# znfx-1 (NFX1-type zinc finger-containing protein 1 homolog), Caenorhabditis elegans

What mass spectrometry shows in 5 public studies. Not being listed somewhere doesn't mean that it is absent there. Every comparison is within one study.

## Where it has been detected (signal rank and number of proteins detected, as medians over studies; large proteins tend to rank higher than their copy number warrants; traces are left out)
• young adult [rank 3100 of 5200 (2 studies, 2900 to 3300)]
• whole animal [rank 3700 of 6000 (1 study)]

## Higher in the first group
• tif-1A RNAi vs control RNAi at adult day 12 [whole adult Caenorhabditis elegans worms fed E. coli HT115]: 2.2× (n=5)

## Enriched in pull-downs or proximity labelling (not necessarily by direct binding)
• TurboID::PRG-1 pull-down vs TurboID::PIE-1 3'UTR control [TurboID proximity-labelling pull-downs from adult Caenorhabditis elegans]: 12× (n=3)